**Sus scrofa GMPR (GMP reductase)**

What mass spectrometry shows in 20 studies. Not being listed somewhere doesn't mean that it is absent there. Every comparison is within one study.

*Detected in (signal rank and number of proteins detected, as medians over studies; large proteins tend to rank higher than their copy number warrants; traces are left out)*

- fermented sausage (Sus scrofa with Lactococcus lactis): #240 of 1900 (1 study)
- oocytes: #240 of 1700 (1 study)
- stomach fundus: #440 of 2400 (1 study)
- left atrium: #730 of 5200 (1 study)
- left ventricle: #750 of 5000 (1 study)
- right ventricle: #800 of 5000 (1 study)
- right atrium: #830 of 5200 (1 study)
- skeletal muscle: #590 of 1900 (2 studies, 330 to 850)
- distal colon: #850 of 3200 (1 study)
- liver: #1000 of 3700 (2 studies, 840 to 1200)
- heart left ventricle: #880 of 2400 (2 studies, 660 to 1100)
- skeletal muscle: #540 of 780 (1 study)
- pituitary gland: #1600 of 6400 (1 study)
- jejunum: #1300 of 3500 (1 study)
- ileum: #1300 of 3300 (1 study)
- proximal colon: #1400 of 3500 (1 study)
- lung: #1900 of 4600 (1 study)
- lung: #2400 of 6100 (1 study)
- caudate nucleus: #2200 of 5100 (1 study)
- kidney: #1900 of 3300 (1 study)
- pancreatic ductal organoids: #3100 of 8300 (1 study)
- pancreas: #2700 of 6500 (2 studies, 1500 to 4000)
- cerebral cortex: #2300 of 4600 (1 study)
- peripheral blood mononuclear cells: #1900 of 2800 (1 study)

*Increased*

- jejunum of 7-day-old piglets | PEDV infection vs uninfected control | 1.9× (n=7)